Title: Traf7 – E3 ubiquitin-protein ligase TRAF7, Rattus norvegicus

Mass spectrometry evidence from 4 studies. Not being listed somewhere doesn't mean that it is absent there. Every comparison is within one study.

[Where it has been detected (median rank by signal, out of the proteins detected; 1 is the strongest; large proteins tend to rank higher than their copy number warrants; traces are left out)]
- INS-1E cells	rank 6000 of 10000 (1 study)

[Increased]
- iE-DAP with CDX vs iE-DAP alone [rat alveolar macrophage NR8383 cells]: 1.7× (n=4)

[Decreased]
- thapsigargin 200 nM (16 h) vs untreated [rat INS-1E insulinoma cells]: 1.5× (n=2)
- thapsigargin 200 nM (24 h) vs untreated [rat INS-1E insulinoma cells]: 1.4× (n=2)

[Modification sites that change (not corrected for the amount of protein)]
- S60 phosphorylation (B1WBW7): DNP vs untreated [differentiated rat L6 myotubes]: 1.9× higher (n=4)
- S60 phosphorylation (B1WBW7): aripiprazole vs untreated [differentiated rat L6 myotubes]: 2.5× higher (n=4)
- S63 phosphorylation (B1WBW7): aripiprazole vs untreated [differentiated rat L6 myotubes]: 2.4× higher (n=4)